Title: Cer 18:1;O3/16:0

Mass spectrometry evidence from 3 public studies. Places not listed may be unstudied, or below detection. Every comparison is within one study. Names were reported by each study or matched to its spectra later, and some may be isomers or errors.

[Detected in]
skeletal muscle (Danio rerio) [1 study]
bone (Homo sapiens) [1 study]
leaf (Lactuca sativa) [1 study]
leaf (Ocimum basilicum) [1 study]